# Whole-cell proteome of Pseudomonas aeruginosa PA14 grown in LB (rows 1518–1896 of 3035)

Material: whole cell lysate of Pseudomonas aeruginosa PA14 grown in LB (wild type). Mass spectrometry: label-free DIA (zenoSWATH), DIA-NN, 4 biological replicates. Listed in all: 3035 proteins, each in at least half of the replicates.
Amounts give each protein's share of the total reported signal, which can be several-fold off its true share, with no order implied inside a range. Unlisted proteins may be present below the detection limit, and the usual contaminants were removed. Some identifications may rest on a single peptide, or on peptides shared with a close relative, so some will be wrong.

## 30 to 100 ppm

| gene | protein id | description |
| --- | --- | --- |
| algW | A0A9Q9N5Y2 | Probable periplasmic serine endoprotease DegP-like |
| ampDh2 | A0A9Q9JUY3 | N-acetylmuramoyl-L-alanine amidase |
| anmK | A0A9Q9JWH3 | Anhydro-N-acetylmuramic acid kinase |
| aroK | A0A9Q9K0P8 | Shikimate kinase |
| aruH | A0A9Q9JU80 | Aminotransferase |
| betI | A0A9Q9N6Q6 | HTH-type transcriptional regulator BetI |
| betT | A0A9Q9N7K5 | Choline BCCT transporter BetT |
| bioF | A0A9Q9JXR7 | 8-amino-7-oxononanoate synthase |
| brlR | A0A9Q9NAS7 | C-di-GMP-binding multidrug transporter transcriptional regulator BrlR |
| cadR | A0A9Q9K2M5 | Cd(II)/Pb(II)-responsive transcriptional regulator |
| cdrB | A0A9Q9JTQ7 | Two-partner secretion system transporter CdrB |
| choV | A0A9Q9JZA6 | Choline ABC transporter ATP-binding protein |
| coaX | A0A9Q9K1S7 | Type III pantothenate kinase |
| cobO | A0A9Q9JX47 | Corrinoid adenosyltransferase |
| copA1 | A0A9Q9JWX3 | Copper-translocating P-type ATPase CopA1 |
| cyaY | A0A9Q9N650 | Iron-sulfur cluster assembly protein CyaY |
| cynS | A0A9Q9JQ43 | Cyanate hydratase |
| cysG | A0A9Q9JZ93 | Siroheme synthase |
| dapF | A0A9Q9NB04 | Diaminopimelate epimerase |
| dgt | A0A9Q9JS30 | Probable deoxyguanosinetriphosphate triphosphohydrolase |
| dnaB | A0A9Q9JVF9 | Replicative DNA helicase |
| dsbE | A0A9Q9JR53 | Thiol:disulfide interchange protein DsbE |
| dusA | A0A9Q9K3U5 | tRNA-dihydrouridine(20/20a) synthase |
| epd | A0A9Q9N6V8 | Erythrose-4-phosphate dehydrogenase |
| estA | A0A9Q9JUL6 | Esterase EstA |
| fabH | A0A9Q9K2Q0 | Beta-ketoacyl-[acyl-carrier-protein] synthase III |
| fadD2 | A0A9Q9K365 | Long-chain-fatty-acid--CoA ligase |
| fecA | A0A9Q9N8N5 | Fe(3+) dicitrate transport protein FecA |
| flgE | A0A9Q9JXI4 | Flagellar hook protein FlgE |
| fliH | A0A9Q9NA40 | Flagellar assembly protein FliH |
| folB | A0A9Q9K0Q0 | 7,8-dihydroneopterin aldolase |
| fpvR | A0A9Q9K4Q3 | Pyoverdine signaling pathway anti-sigma factor FpvR |
| ftsE | A0A9Q9JVZ0 | Cell division ATP-binding protein FtsE |
| gcbA | A0A9Q9N198 | diguanylate cyclase |
| glgE | A0A9Q9JUC8 | Alpha-1,4-glucan:maltose-1-phosphate maltosyltransferase |
| gltB | A0A9Q9JVN4 | Glutamate synthase large subunit |
| gmhB | A0A9Q9JZP3 | D,D-heptose 1,7-bisphosphate phosphatase |
| hemA | A0A9Q9NAN4 | Glutamyl-tRNA reductase |
| hexR | A0A9Q9JVA4 | Transcriptional regulator HexR |
| hflD | A0A9Q9JZP2 | High frequency lysogenization protein HflD homolog |
| hmpA | A0A9Q9N9I4 | Flavohemoprotein |
| hpaE | A0A9Q9JX85 | 5-carboxymethyl-2-hydroxymuconate semialdehyde dehydrogenase |
| hsbR | A0A9Q9JYA7 | Two-component system response regulator HsbR |
| hutC | A0A9Q9JUN3 | Histidine utilization repressor |
| iscR | A0A9Q9N317 | Fe-S cluster assembly transcriptional regulator IscR |
| ispE | A0A9Q9JYK7 | 4-diphosphocytidyl-2-C-methyl-D-erythritol kinase |
| ivy | A0A9Q9N7B0 | Lysozyme inhibitor Ivy |
| kynB | A0A9Q9JQJ1 | Kynurenine formamidase |
| lolB | A0A9Q9JTT4 | Outer-membrane lipoprotein LolB |
| lpxA | A0A9Q9K2P7 | Acyl-[acyl-carrier-protein]--UDP-N-acetylglucosamine O-acyltransferase |
| moaD | A0A9Q9N7A4 | Molybdopterin synthase sulfur carrier subunit |
| moaE | A0A9Q9N8N1 | Molybdopterin synthase catalytic subunit |
| morA | A0A9Q9JUT8 | Cyclic di-GMP receptor MorA |
| motB | A0A9Q9N797 | Flagellar motor protein MotB |
| mscK | A0A9Q9JZW9 | Mechanosensitive channel MscK |
| msrP | A0A9Q9N146 | Protein-methionine-sulfoxide reductase catalytic subunit MsrP |
| muiA | A0A9Q9JRG5 | Mucoidy inhibitor MuiA |
| murG | A0A9Q9N593 | UDP-N-acetylglucosamine--N-acetylmuramyl-(pentapeptide) pyrophosphoryl-undecaprenol N-acetylglucosamine transferase |
| murI | A0A9Q9N136 | Glutamate racemase |
| murU | A0A9Q9K0R1 | N-acetylmuramate alpha-1-phosphate uridylyltransferase |
| mvaU | A0A9Q9K4E7 | Transcriptional regulator MvaU |
| N8E94_00215 | A0A9Q9JWV7 |  |
| N8E94_00345 | A0A9Q9JZT5 | HAD family hydrolase |
| N8E94_00350 | A0A9Q9JVP5 | Gamma carbonic anhydrase family protein |
| N8E94_00360 | A0A9Q9JV83 | YheV family putative metal-binding protein |
| N8E94_00615 | A0A9Q9JVU6 | 2-hydroxychromene-2-carboxylate isomerase |
| N8E94_00825 | A0A9Q9JVE4 | LysR family transcriptional regulator |
| N8E94_00835 | A0A9Q9JVI2 | OprD family porin |
| N8E94_00855 | A0A9Q9K1R6 | Nucleoside-specific outer membrane channel protein Tsx |
| N8E94_00905 | A0A9Q9JVL6 | Chemotaxis protein methyltransferase |
| N8E94_00940 | A0A9Q9N6K3 | 3-oxoacyl-ACP reductase FabG |
| N8E94_01280 | A0A9Q9JVJ5 | Panacea domain-containing protein |
| N8E94_01375 | A0A9Q9JVN9 | Uncharacterized protein |
| N8E94_01480 | A0A9Q9N284 | M48 family metallopeptidase |
| N8E94_01660 | A0A9Q9K0A4 | DUF523 domain-containing protein |
| N8E94_01855 | A0A9Q9K1Z8 | Dihydrofolate reductase |
| N8E94_02450 | A0A9Q9JW49 | Glutathione S-transferase |
| N8E94_02480 | A0A9Q9N2E6 | Glutathione S-transferase family protein |
| N8E94_02530 | A0A9Q9JW14 | GNAT family N-acetyltransferase |
| N8E94_02590 | A0A9Q9K165 | Allophanate hydrolase subunit 1 |
| N8E94_02615 | A0A9Q9K1K9 | Alpha/beta fold hydrolase |
| N8E94_02640 | A0A9Q9N884 | Acyl-CoA dehydrogenase C-terminal domain-containing protein |
| N8E94_02775 | A0A9Q9JWN0 | Helix-turn-helix transcriptional regulator |
| N8E94_02950 | A0A9Q9N7A8 | DUF6985 domain-containing protein |
| N8E94_03355 | A0A9Q9K1D5 | Aminodeoxychorismate/anthranilate synthase component II |
| N8E94_03395 | A0A9Q9N2K7 | Uncharacterized AAA domain-containing protein ycf46 |
| N8E94_03430 | A0A9Q9K1E1 | Polymer-forming cytoskeletal protein |
| N8E94_03965 | A0A9Q9JY91 | FMN-binding negative transcriptional regulator |
| N8E94_04600 | A0A9Q9N2T5 | 50S ribosomal protein L11 methyltransferase |
| N8E94_04650 | A0A9Q9JWX1 | Transporter substrate-binding domain-containing protein |
| N8E94_04680 | A0A9Q9N2U0 | Polyprenyl synthetase family protein |
| N8E94_04690 | A0A9Q9N8J6 | Mandelate racemase/muconate lactonizing enzyme family protein |
| N8E94_04840 | A0A9Q9N8K4 | Bifunctional DedA family/phosphatase PAP2 family protein |
| N8E94_05150 | A0A9Q9K129 | TIGR03862 family flavoprotein |
| N8E94_05155 | A0A9Q9N2X1 | Response regulator transcription factor |
| N8E94_05235 | A0A9Q9K2S5 | Sigma-54-dependent transcriptional regulator |
| N8E94_05460 | A0A9Q9JYT9 | Quaternary amine transport ATP-binding protein |
| N8E94_05470 | A0A9Q9JXQ2 | Glycine betaine ABC transporter substrate-binding protein |
| N8E94_05655 | A0A9Q9N7C5 | Glutathione S-transferase C-terminal domain-containing protein |
| N8E94_05690 | A0A9Q9JX12 | ABC transporter substrate-binding protein |
| N8E94_05720 | A0A9Q9K2W8 | Helix-turn-helix domain-containing protein |
| N8E94_06000 | A0A9Q9K217 | DUF5629 family protein |
| N8E94_06020 | A0A9Q9JZ10 | PepSY domain-containing protein |
| N8E94_06245 | A0A9Q9JXG0 | Helix-turn-helix domain-containing protein |
| N8E94_06490 | A0A9Q9JY46 | CoA transferase |
| N8E94_06575 | A0A9Q9N363 | WG repeat-containing protein |
| N8E94_06660 | A0A9Q9N8W2 | TetR/AcrR family transcriptional regulator |
| N8E94_06675 | A0A9Q9K1N4 | TIGR00266 family protein |
| N8E94_06815 | A0A9Q9N7V5 | SufE family protein |
| N8E94_06950 | A0A9Q9N389 | Alanine:cation symporter family protein |
| N8E94_07145 | A0A9Q9N908 | FMN-binding glutamate synthase family protein |
| N8E94_07740 | A0A9Q9N806 | NUDIX domain-containing protein |
| N8E94_07830 | A0A9Q9JYI3 | DUF480 domain-containing protein |
| N8E94_07965 | A0A9Q9N821 | Crotonase/enoyl-CoA hydratase family protein |
| N8E94_08000 | A0A9Q9JY44 | SirB1 family protein |
| N8E94_08485 | A0A9Q9K351 | FAD-dependent monooxygenase |
| N8E94_08535 | A0A9Q9K2Q7 | Secreted protein |
| N8E94_08870 | A0A9Q9K383 | Uncharacterized protein |
| N8E94_08975 | A0A9Q9N987 | Recombinase family protein |
| N8E94_09150 | A0A9Q9K2B4 | LysR family transcriptional regulator |
| N8E94_09155 | A0A9Q9JZ08 | 3-phosphoglycerate kinase |
| N8E94_09240 | A0A9Q9K2W6 | MCE family protein |
| N8E94_09285 | A0A9Q9N809 | Response regulator transcription factor |
| N8E94_09310 | A0A9Q9JZ26 | L-threonylcarbamoyladenylate synthase |
| N8E94_09390 | A0A9Q9NC79 | Putative glucose-6-phosphate 1-epimerase |
| N8E94_09670 | A0A9Q9JYD6 | Bleomycin resistance protein |
| N8E94_09710 | A0A9Q9N832 | Class I SAM-dependent methyltransferase |
| N8E94_09755 | A0A9Q9JYE7 | SPOR domain-containing protein |
| N8E94_09775 | A0A9Q9K3W6 | SDR family oxidoreductase |
| N8E94_09860 | A0A9Q9JZJ1 | NADPH-dependent 2,4-dienoyl-CoA reductase |
| N8E94_09885 | A0A9Q9N8C0 | Metallophosphoesterase |
| N8E94_09975 | A0A9Q9K2H6 | MoxR family ATPase |
| N8E94_10150 | A0A9Q9JYJ3 | Cytochrome C Snr1 |
| N8E94_10375 | A0A9Q9JYL4 | PilZ domain-containing protein |
| N8E94_10380 | A0A9Q9JYZ2 | Lipoprotein-releasing ABC transporter permease subunit |
| N8E94_10405 | A0A9Q9K416 | MotA/TolQ/ExbB proton channel family protein |
| N8E94_10460 | A0A9Q9JYM8 | 7-methyl-GTP pyrophosphatase |
| N8E94_10515 | A0A9Q9K2L6 | DNA polymerase III subunit delta' |
| N8E94_10520 | A0A9Q9JZH2 | PilZ domain-containing protein |
| N8E94_10525 | A0A9Q9K376 | TatD family hydrolase |
| N8E94_10530 | A0A9Q9JYN2 | Aminotransferase class V-fold PLP-dependent enzyme |
| N8E94_10550 | A0A9Q9K3L5 | DUF1285 domain-containing protein |
| N8E94_10825 | A0A9Q9K2P3 | DUF4398 domain-containing protein |
| N8E94_10955 | A0A9Q9N3Z7 | AAA family ATPase |
| N8E94_11130 | A0A9Q9N8I1 | Crotonase/enoyl-CoA hydratase family protein |
| N8E94_11455 | A0A9Q9K2U7 | M20/M25/M40 family metallo-hydrolase |
| N8E94_11585 | A0A9Q9K4A2 | Alpha/beta hydrolase |
| N8E94_11770 | A0A9Q9NCH1 | MerR family transcriptional regulator |
| N8E94_12000 | A0A9Q9K3Z1 | Hydrolase |
| N8E94_12030 | A0A9Q9N8M4 | Rrf2 family transcriptional regulator |
| N8E94_12080 | A0A9Q9K0C7 | Threo-3-hydroxy-L-aspartate ammonia-lyase |
| N8E94_12335 | A0A9Q9N8P1 | Secretin |
| N8E94_12460 | A0A9Q9K0H7 | Sulfurtransferase |
| N8E94_12480 | A0A9Q9N9J8 | Bax inhibitor-1/YccA family protein |
| N8E94_12635 | A0A9Q9K4I0 | Lrp/AsnC family transcriptional regulator |
| N8E94_12960 | A0A9Q9K4J9 | DUF4946 domain-containing protein |
| N8E94_12975 | A0A9Q9N8L6 | AMP-binding protein |
| N8E94_13090 | A0A9Q9JZG1 | Aldo/keto reductase |
| N8E94_13390 | A0A9Q9K3W1 | Cytochrome P450 |
| N8E94_13445 | A0A9Q9N8V3 | Secreted protein |
| N8E94_13580 | A0A9Q9K4N0 | L-serine dehydratase |
| N8E94_13735 | A0A9Q9N4H3 | Hydrolase |
| N8E94_14170 | A0A9Q9K1R0 | ABC transporter substrate-binding protein |
| N8E94_14305 | A0A9Q9K436 | YbaK/EbsC family protein |
| N8E94_14475 | A0A9Q9K0F1 | GMC family oxidoreductase |
| N8E94_14485 | A0A9Q9K1T9 | D-glycerate dehydrogenase |
| N8E94_14675 | A0A9Q9NCU7 | Saccharopine dehydrogenase NADP-binding domain-containing protein |
| N8E94_14680 | A0A9Q9K3K5 | Three-Cys-motif partner protein TcmP |
| N8E94_14700 | A0A9Q9K0H9 | DUF6036 family nucleotidyltransferase |
| N8E94_14720 | A0A9Q9K169 | Aspartate aminotransferase family protein |
| N8E94_14880 | A0A9Q9N4P6 | Antibiotic biosynthesis monooxygenase |
| N8E94_14990 | A0A9Q9K486 | PA2169 family four-helix-bundle protein |
| N8E94_15120 | A0A9Q9JVJ7 | Alpha-1,4 glucan phosphorylase |
| N8E94_15180 | A0A9Q9JQ24 | DUF4142 domain-containing protein |
| N8E94_15495 | A0A9Q9JQ55 | YdcF family protein |
| N8E94_15625 | A0A9Q9N4R7 | Glutamine synthetase family protein |
| N8E94_15845 | A0A9Q9N3U4 | Acetoacetate--CoA ligase |
| N8E94_16005 | A0A9Q9N5G4 | 5-carboxymethyl-2-hydroxymuconate isomerase |
| N8E94_16130 | A0A9Q9JVW8 | Di-heme-cytochrome C peroxidase |
| N8E94_16170 | A0A9Q9JUQ9 | PAS domain-containing methyl-accepting chemotaxis protein |
| N8E94_16190 | A0A9Q9JQC8 | OsmC domain/YcaO domain-containing protein |
| N8E94_16395 | A0A9Q9N4V7 | Alpha/beta hydrolase |
| N8E94_16400 | A0A9Q9N9K8 | Secreted protein |
| N8E94_16430 | A0A9Q9JQE5 | (2Fe-2S)-binding protein |
| N8E94_16585 | A0A9Q9JQG4 | WGR domain-containing protein |
| N8E94_16615 | A0A9Q9MZG1 | Fatty acid cis/trans isomerase |
| N8E94_16645 | A0A9Q9JQH9 | DUF1883 domain-containing protein |
| N8E94_16765 | A0A9Q9MZH2 | Nuclear transport factor 2 family protein |
| N8E94_16810 | A0A9Q9JQJ5 | ABC transporter permease |
| N8E94_16940 | A0A9Q9JQK8 | DUF1289 domain-containing protein |
| N8E94_17005 | A0A9Q9JR09 | Small-conductance mechanosensitive channel |
| N8E94_17050 | A0A9Q9N9N1 | Alpha-L-glutamate ligase-like protein |
| N8E94_17210 | A0A9Q9JV25 | Cytochrome c |
| N8E94_17645 | A0A9Q9JX08 | PLP-dependent aminotransferase family protein |
| N8E94_17685 | A0A9Q9N7D3 | Methyl-accepting chemotaxis protein |
| N8E94_17695 | A0A9Q9JQV1 | Flavin reductase family protein |
| N8E94_17720 | A0A9Q9JX18 | Patatin-like phospholipase family protein |
| N8E94_17950 | A0A9Q9JQY0 | PaaI family thioesterase |
| N8E94_18050 | A0A9Q9N537 | Exonuclease domain-containing protein |
| N8E94_18105 | A0A9Q9JX69 | FAD-binding oxidoreductase |
| N8E94_18125 | A0A9Q9N541 | Methyl-accepting chemotaxis protein |
| N8E94_18185 | A0A9Q9MZR6 | FixH family protein |
| N8E94_18295 | A0A9Q9N9T7 | Uncharacterized protein |
| N8E94_18400 | A0A9Q9JRF6 | T6SS immunity protein Tli4 family protein |
| N8E94_18445 | A0A9Q9N9U4 | 2-hydroxy-3-oxopropionate reductase |
| N8E94_18550 | A0A9Q9JRH4 | Heme lyase CcmF/NrfE family subunit |
| N8E94_18595 | A0A9Q9N563 | SDR family oxidoreductase |
| N8E94_18745 | A0A9Q9N571 | YecA family protein |
| N8E94_18800 | A0A9Q9JXG8 | Cation-transporting P-type ATPase |
| N8E94_18870 | A0A9Q9JWW0 | MBL fold metallo-hydrolase |
| N8E94_18895 | A0A9Q9JVU4 | Putrescine-binding protein SpuD |
| N8E94_18940 | A0A9Q9JRL4 | Ester cyclase |
| N8E94_19150 | A0A9Q9JVQ7 | Exo-alpha-sialidase |
| N8E94_19165 | A0A9Q9JRC5 | VOC family protein |
| N8E94_19410 | A0A9Q9JSM0 | S9 family peptidase |
| N8E94_19435 | A0A9Q9MZZ6 | UPF0260 protein N8E94_19435 |
| N8E94_19450 | A0A9Q9N5A4 | D-2-hydroxyacid dehydrogenase |
| N8E94_19725 | A0A9Q9JX67 | histidine kinase |
| N8E94_19990 | A0A9Q9N642 | Dimethylarginine dimethylaminohydrolase |
| N8E94_20000 | A0A9Q9NA17 | DNA-3-methyladenine glycosylase I |
| N8E94_20170 | A0A9Q9JRP5 | Periplasmic nitrate reductase, electron transfer subunit |
| N8E94_20235 | A0A9Q9JRU9 | Uncharacterized protein |
| N8E94_20250 | A0A9Q9JRR6 | Winged helix-turn-helix domain-containing protein |
| N8E94_20600 | A0A9Q9N681 | NTP transferase domain-containing protein |
| N8E94_20860 | A0A9Q9JRZ8 | UPF0225 protein N8E94_20860 |
| N8E94_20880 | A0A9Q9JS03 | LEA type 2 family protein |
| N8E94_20920 | A0A9Q9JWD6 | aldehyde dehydrogenase (NAD(+)) |
| N8E94_20925 | A0A9Q9JS38 | Transcription elongation factor GreAB |
| N8E94_20945 | A0A9Q9JS93 | SDR family oxidoreductase |
| N8E94_20985 | A0A9Q9N5I8 | Thiolase |
| N8E94_21495 | A0A9Q9NA78 | Virulence factor family protein |
| N8E94_21685 | A0A9Q9JUJ6 | TRAP transporter substrate-binding protein |
| N8E94_21815 | A0A9Q9K4Z8 | DsbA family protein |
| N8E94_21910 | A0A9Q9JSG8 | NADH:flavin oxidoreductase |
| N8E94_22225 | A0A9Q9JSK9 | AAA family ATPase |
| N8E94_22315 | A0A9Q9JSH7 | DUF4845 domain-containing protein |
| N8E94_22930 | A0A9Q9JSX2 | Lipoate--protein ligase family protein |
| N8E94_22950 | A0A9Q9JZ34 | Methyl-accepting chemotaxis protein |
| N8E94_23115 | A0A9Q9N6N6 | MoxR family ATPase |
| N8E94_23315 | A0A9Q9JT17 | NAD-dependent epimerase/dehydratase family protein |
| N8E94_23465 | A0A9Q9JSW2 | DUF481 domain-containing protein |
| N8E94_23500 | A0A9Q9N588 | 2-dehydropantoate 2-reductase |
| N8E94_23520 | A0A9Q9JXB3 | Glutathione S-transferase family protein |
| N8E94_24005 | A0A9Q9JSZ9 | ABC transporter substrate-binding protein |
| N8E94_24025 | A0A9Q9JYQ3 | OprD family porin |
| N8E94_24045 | A0A9Q9N5C0 | ABC-type dipeptide transporter |
| N8E94_24165 | A0A9Q9JT19 | Type II secretion system F family protein |
| N8E94_24345 | A0A9Q9JT93 | TIGR03761 family integrating conjugative element protein |
| N8E94_24395 | A0A9Q9K4Q5 | Colicin-like pore-forming protein |
| N8E94_24895 | A0A9Q9JTD0 | Prepilin-type N-terminal cleavage/methylation domain-containing protein |
| N8E94_24910 | A0A9Q9JUQ4 | PilY2 family type 4a fimbrial biogenesis protein |
| N8E94_25090 | A0A9Q9N111 | Protein activator |
| N8E94_25245 | A0A9Q9N121 | XdhC family protein |
| N8E94_25255 | A0A9Q9N700 | (2Fe-2S)-binding protein |
| N8E94_25260 | A0A9Q9N656 | Xanthine dehydrogenase family protein molybdopterin-binding subunit |
| N8E94_25345 | A0A9Q9JXW7 | 1-acyl-sn-glycerol-3-phosphate acyltransferase |
| N8E94_25370 | A0A9Q9JTI9 | VOC family protein |
| N8E94_25445 | A0A9Q9JTJ9 | TIGR01777 family oxidoreductase |
| N8E94_25560 | A0A9Q9K010 | TonB-dependent receptor |
| N8E94_25760 | A0A9Q9N726 | Hemin ABC transporter substrate-binding protein |
| N8E94_25900 | A0A9Q9N161 | DUF748 domain-containing protein |
| N8E94_26095 | A0A9Q9JU12 | D-lactate dehydrogenase (cytochrome) |
| N8E94_26145 | A0A9Q9N5P0 | Cyclic di-GMP phosphodiesterase |
| N8E94_26215 | A0A9Q9N182 | DsrE family protein |
| N8E94_26220 | A0A9Q9N5P4 | Glycine cleavage system protein H |
| N8E94_26390 | A0A9Q9N193 | Arylamine N-acetyltransferase |
| N8E94_27080 | A0A9Q9JU72 | AhpA/YtjB family protein |
| N8E94_27235 | A0A9Q9JVK2 | FAD-dependent oxidoreductase |
| N8E94_27455 | A0A9Q9JUB7 | FAD-dependent oxidoreductase |
| N8E94_27585 | A0A9Q9JUK2 | Phasin family protein |
| N8E94_27590 | A0A9Q9JZD5 | Polyhydroxyalkanoic acid system family protein |
| N8E94_27635 | A0A9Q9N5Y1 | Ribosomal RNA small subunit methyltransferase E |
| N8E94_27690 | A0A9Q9K013 | Transporter substrate-binding domain-containing protein |
| N8E94_27820 | A0A9Q9JU97 | Outer membrane lipoprotein Blc |
| N8E94_27895 | A0A9Q9JUA6 | DUF4124 domain-containing protein |
| N8E94_27970 | A0A9Q9JUB4 | ABC transporter substrate-binding protein |
| N8E94_27980 | A0A9Q9JUH8 | ABC transporter substrate-binding protein |
| N8E94_28020 | A0A9Q9N6J5 | NAD(P)/FAD-dependent oxidoreductase |
| N8E94_28040 | A0A9Q9JZJ3 | Oxidoreductase |
| N8E94_28320 | A0A9Q9N1L7 | Medium/long-chain acyl-CoA thioesterase YigI |
| N8E94_28350 | A0A9Q9JUV4 | TIGR00153 family protein |
| N8E94_28460 | A0A9Q9K0B1 | EVE domain-containing protein |
| N8E94_28485 | A0A9Q9N7I5 | NADPH:quinone oxidoreductase family protein |
| N8E94_28575 | A0A9Q9JZ21 | ATP-binding cassette domain-containing protein |
| N8E94_28580 | A0A9Q9JUY8 | TIGR02444 family protein |
| N8E94_28835 | A0A9Q9JUS4 | Cupin domain-containing protein |
| N8E94_28900 | A0A9Q9JUM7 | Cupin domain-containing protein |
| N8E94_28970 | A0A9Q9JZ73 | Acyl-CoA thioesterase |
| N8E94_29025 | A0A9Q9N669 | Lipoprotein |
| N8E94_29055 | A0A9Q9JZX5 | HDOD domain-containing protein |
| N8E94_29325 | A0A9Q9JUS5 | DUF1348 family protein |
| N8E94_29420 | A0A9Q9JWG6 | Lipoprotein |
| N8E94_29585 | A0A9Q9K1C6 | Acetyl-CoA hydrolase/transferase family protein |
| N8E94_29660 | A0A9Q9K1D2 | Class I SAM-dependent methyltransferase |
| N8E94_29905 | A0A9Q9K188 | N-formylglutamate amidohydrolase |
| N8E94_29975 | A0A9Q9JVG3 | Glutamate-1-semialdehyde 2,1-aminomutase |
| N8E94_29980 | A0A9Q9K1G7 | SDR family oxidoreductase |
| N8E94_30085 | A0A9Q9JZM1 | TAXI family TRAP transporter solute-binding subunit |
| nadB | A0A9Q9N6I5 | L-aspartate oxidase |
| nadK | A0A9Q9N9A9 | NAD kinase |
| nalD | A0A9Q9NBZ2 | Efflux system transcriptional repressor NalD |
| narH | A0A9Q9K2V4 | Nitrate reductase subunit beta |
| nfxB | A0A9Q9JTL7 | Efflux pump transcriptional repressor NfxB |
| nirQ | A0A9Q9N2G1 | Transcriptional regulator NirQ |
| nqrC | A0A9Q9K410 | Na(+)-translocating NADH-quinone reductase subunit C |
| nrdR | A0A9Q9N9W9 | Transcriptional repressor NrdR |
| nudJ | A0A9Q9K194 | Phosphatase NudJ |
| oprB | A0A9Q9K4T5 | Carbohydrate porin OprB |
| pap | A0A9Q9NC16 | Polyphosphate:AMP phosphotransferase |
| parR | A0A9Q9N4Y1 | Response regulator transcription factor ParR |
| pchP | A0A9Q9N6N5 | Phosphorylcholine phosphatase |
| pctC | A0A9Q9N562 | Methyl-accepting chemotaxis protein PctC |
| pdhA | A0A9Q9JZV3 | Pyruvate dehydrogenase E1 component subunit alpha |
| pdxA | A0A9Q9N6X3 | 4-hydroxythreonine-4-phosphate dehydrogenase |
| pdxB | A0A9Q9JRB2 | Erythronate-4-phosphate dehydrogenase |
| pgeF | A0A9Q9JZR7 | Purine nucleoside phosphorylase |
| phaC | A0A9Q9N6H2 | Class II poly(R)-hydroxyalkanoic acid synthase |
| pheC | A0A9Q9JYN7 | Cyclohexadienyl dehydratase |
| phoB | A0A9Q9JZ94 | Phosphate regulon transcriptional regulatory protein PhoB |
| phoU | A0A9Q9JUW0 | Phosphate-specific transport system accessory protein PhoU |
| pigA | A0A9Q9N6M0 | Biliverdin-producing heme oxygenase PigA |
| pilF | A0A9Q9JX44 | Type 4a pilus biogenesis protein PilF |
| pilN | A0A9Q9N6G8 | Type 4a pilus biogenesis protein PilN |
| piuA | A0A9Q9JTA6 | TonB-dependent siderophore receptor PiuA |
| pqqB | A0A9Q9JVT8 | Coenzyme PQQ synthesis protein B |
| pqsL | A0A9Q9N7F5 | FAD-dependent monooxygenase PqsL |
| prmA | A0A9Q9JYY4 | Ribosomal protein L11 methyltransferase |
| prmB | A0A9Q9MZM1 | Ribosomal protein uL3 glutamine methyltransferase |
| psrA | A0A9Q9JZE2 | Transcriptional regulator PsrA |
| purN | A0A9Q9JS39 | Phosphoribosylglycinamide formyltransferase |
| putP | A0A9Q9JSN8 | Sodium/proline symporter |
| pxpA | A0A9Q9NBF9 | 5-oxoprolinase subunit A |
| pyrD | A0A9Q9K336 | Dihydroorotate dehydrogenase (quinone) |
| queC | A0A9Q9JS21 | 7-cyano-7-deazaguanine synthase |
| quiP | A0A9Q9N4S3 | Acyl-homoserine lactone acylase QuiP |
| rcpA | A0A9Q9JSS2 | Type 4b pilus Flp secretin RcpA |
| recB | A0A9Q9JSN5 | RecBCD enzyme subunit RecB |
| recC | A0A9Q9JSP5 | RecBCD enzyme subunit RecC |
| recR | A0A9Q9MZS2 | Recombination protein RecR |
| relA | A0A9Q9NA73 | GTP pyrophosphokinase |
| ribF | A0A9Q9N6Y6 | Riboflavin biosynthesis protein |
| rlmG | A0A9Q9JTK9 | Ribosomal RNA large subunit methyltransferase G |
| rlmKL | A0A9Q9JYV3 | Ribosomal RNA large subunit methyltransferase K/L |
| rlmN | A0A9Q9JXC0 | Dual-specificity RNA methyltransferase RlmN |
| rluB | A0A9Q9JYB1 | Pseudouridine synthase |
| rmd | A0A9Q9JUW2 | GDP-6-deoxy-D-mannose reductase |
| rnr | A0A9Q9N792 | Ribonuclease R |
| rpoE | A0A9Q9N519 | RNA polymerase sigma factor |
| rpoZ | A0A9Q9JV30 | DNA-directed RNA polymerase subunit omega |
| rsaL | A0A9Q9JWV0 | Quorum-sensing transcriptional regulator RsaL |
| rsxG | A0A9Q9JXY9 | Ion-translocating oxidoreductase complex subunit G |
| sbcB | A0A9Q9JU27 | Exodeoxyribonuclease I |
| scpA | A0A9Q9K068 | Segregation and condensation protein A |
| secF | A0A9Q9JX34 | Protein-export membrane protein SecF |
| sixA | A0A9Q9JQW6 | Phosphohistidine phosphatase SixA |
| smpB | A0A9Q9N745 | SsrA-binding protein |
| sohB | A0A9Q9MZG6 | Protease SohB |
| soj | A0A9Q9JV32 | Chromosome partitioning protein Soj |
| spoT | A0A9Q9K170 | guanosine-3',5'-bis(diphosphate) 3'-diphosphatase |
| thiL | A0A9Q9K1N6 | Thiamine-monophosphate kinase |
| thrB | A0A9Q9N6U0 | Homoserine kinase |
| trmB | A0A9Q9NA02 | tRNA (guanine-N(7)-)-methyltransferase |
| trpD | A0A9Q9JW88 | Anthranilate phosphoribosyltransferase |
| trpF | A0A9Q9K308 | N-(5'-phosphoribosyl)anthranilate isomerase |
| truA | A0A9Q9JZ74 | tRNA pseudouridine synthase A |
| truD | A0A9Q9N394 | tRNA pseudouridine synthase D |
| tsaC | A0A9Q9JVL0 | Threonylcarbamoyl-AMP synthase |
| tse5 | A0A9Q9K166 | Type VI secretion system effector Tse5 |
| ttcA | A0A9Q9JW16 | tRNA-cytidine(32) 2-sulfurtransferase |
| ubiD | A0A9Q9JZ09 | 3-octaprenyl-4-hydroxybenzoate carboxy-lyase |
| ubiH | A0A9Q9JUW5 | 2-octaprenyl-6-methoxyphenyl hydroxylase |
| ugpC | A0A9Q9N997 | Sn-glycerol-3-phosphate ABC transporter ATP-binding protein UgpC |
| ureB | A0A9Q9JTY7 | Urease subunit beta |
| waaC | A0A9Q9N5W2 | Lipopolysaccharide heptosyltransferase 1 |
| wrbA | A0A9Q9N5K6 | NAD(P)H:quinone oxidoreductase |
| wspA | A0A9Q9JXC4 | Wsp signal transduction system chemoreceptor WspA |
| wspF | A0A9Q9JY69 | Protein-glutamate methylesterase/protein-glutamine glutaminase |
| yfiR | A0A9Q9JY37 | Diguanylate cyclase inhibitor YfiR |
| yihA | A0A9Q9N1W0 | Probable GTP-binding protein EngB |